== 40S ribosomal protein S15a (rps15a) in Xenopus tropicalis ==

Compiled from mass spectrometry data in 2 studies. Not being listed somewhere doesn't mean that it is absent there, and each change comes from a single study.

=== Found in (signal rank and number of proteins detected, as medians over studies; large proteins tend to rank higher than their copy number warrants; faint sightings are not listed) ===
- toe tip with claw [#250 of 2100 (1 study)]
- toe tip [#480 of 2300 (1 study)]
- back skin [#500 of 2100 (1 study)]
- embryo [#590 of 1900 (1 study)]

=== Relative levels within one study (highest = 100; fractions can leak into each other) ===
- toe tip with claw 100, back skin 38, toe tip 37

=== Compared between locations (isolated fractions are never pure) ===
- clawed inner toe tips vs back skin [Xenopus tropicalis]: 2.8x higher (n=3)